# manR – Transcriptional regulator ManR, Bacillus subtilis

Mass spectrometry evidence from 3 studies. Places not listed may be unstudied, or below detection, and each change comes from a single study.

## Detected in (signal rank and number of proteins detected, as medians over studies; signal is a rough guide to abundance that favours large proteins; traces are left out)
- cultured cells [rank 1100 of 1700 (3 studies, 720 to 1400)]

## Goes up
- rsbRA and rsbS stop codons with other stressosome component deletions vs wild type, untreated, in Bacillus subtilis PY79 cells with stop codons in rsbRA and rsbS and deletion of other stressosome components vs Bacillus subtilis PY79 wild-type cells: 1.5× (n=3)

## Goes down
- 3% ethanol (60 min) vs untreated, in rsbRA/rsbS stop-codon strain, in Bacillus subtilis PY79 cells with stop codons in rsbRA and rsbS and deletion of other stressosome components: 1.8× (n=3)